## ZFPL1 – Zinc finger protein-like 1 in Bos taurus [Q2YDD3]

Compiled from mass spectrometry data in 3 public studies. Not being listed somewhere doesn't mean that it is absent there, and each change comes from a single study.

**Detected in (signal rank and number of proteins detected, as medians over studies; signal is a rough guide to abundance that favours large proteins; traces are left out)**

submandibular gland | #1300 of 3100 (1 study)
anterior pituitary | #2300 of 3800 (1 study)

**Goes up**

primary bovine myoblast lines derived from skeletal muscle and expanded in culture; conventional differentiation medium vs undifferentiated myoblasts in myoblast medium: 1.7x (n=2)